## MRPL3, mitochondrial ribosomal protein L3 in Equus caballus

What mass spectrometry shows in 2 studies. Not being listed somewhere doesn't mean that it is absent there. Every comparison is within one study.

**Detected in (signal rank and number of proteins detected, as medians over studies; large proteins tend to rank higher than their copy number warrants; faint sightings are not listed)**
left ventricle — no. 1600 of 3600 (2 studies, 1400 to 1700)
right ventricle — no. 2100 of 4600 (1 study)
left atrium — no. 2000 of 3800 (2 studies, 1800 to 2200)
right atrium — no. 2100 of 3900 (2 studies, 1900 to 2300)